== Art8, Arginine methyltransferase 8, Drosophila melanogaster ==

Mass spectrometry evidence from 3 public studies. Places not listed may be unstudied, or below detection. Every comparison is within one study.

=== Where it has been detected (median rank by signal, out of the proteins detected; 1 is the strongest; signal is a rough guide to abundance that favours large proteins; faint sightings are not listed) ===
S2R+ cells | no. 2000 of 4200 (1 study)
prepupa | no. 4500 of 6900 (1 study)

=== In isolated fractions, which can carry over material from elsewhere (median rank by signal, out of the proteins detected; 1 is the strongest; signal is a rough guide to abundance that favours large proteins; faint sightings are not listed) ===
L2-4 cells, cytoplasm | no. 570 of 3300 (1 study)
L2-4 cells, membranes | no. 1100 of 3900 (1 study)